## CL 16:1_16:1_18:1_18:1

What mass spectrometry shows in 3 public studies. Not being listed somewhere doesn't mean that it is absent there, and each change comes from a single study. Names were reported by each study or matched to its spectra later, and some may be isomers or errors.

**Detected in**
• Abram cells (Canis lupus familiaris) | 1 study
• Angus cells (Canis lupus familiaris) | 1 study
• Bliley cells (Canis lupus familiaris) | 1 study
• C2 cells (Canis lupus familiaris) | 1 study
• CML10C2 cells (Canis lupus familiaris) | 1 study
• CML6M cells (Canis lupus familiaris) | 1 study
• CMT12 cells (Canis lupus familiaris) | 1 study
• CMT27 cells (Canis lupus familiaris) | 1 study
• CTAC cells (Canis lupus familiaris) | 1 study
• Cindy-HSA cells (Canis lupus familiaris) | 1 study
• D17 cells (Canis lupus familiaris) | 1 study
• DH82 cells (Canis lupus familiaris) | 1 study
• Gracie cells (Canis lupus familiaris) | 1 study
• HMPOS cells (Canis lupus familiaris) | 1 study
• Jones cells (Canis lupus familiaris) | 1 study
• Kinsey cells (Canis lupus familiaris) | 1 study
• McKinley cells (Canis lupus familiaris) | 1 study
• Moresco cells (Canis lupus familiaris) | 1 study
• OS24 cells (Canis lupus familiaris) | 1 study
• OSA8 cells (Canis lupus familiaris) | 1 study
• PARKS cells (Canis lupus familiaris) | 1 study
• SB cells (Canis lupus familiaris) | 1 study
• STSA-1 cells (Canis lupus familiaris) | 1 study
• Tyler1 cells (Canis lupus familiaris) | 1 study
• Tyler2 cells (Canis lupus familiaris) | 1 study
• Yamane cells (Canis lupus familiaris) | 1 study
• MIA PaCa-2 cells (Homo sapiens) | 1 study

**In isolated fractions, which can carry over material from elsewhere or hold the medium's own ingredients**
• HEK293T cells, mitochondria (Homo sapiens) | 1 study

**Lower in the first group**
• mitochondria-enriched fractions from human HEK293T cells expressing doxycycline-induced NDUFA1-EGFP; linoleic acid (50 µM, 72 h) vs BSA vehicle: 3.6x (n=6)
• human MiaPaCa2 pancreatic cancer cells; gemcitabine-resistant vs control: 1.6x (n=3)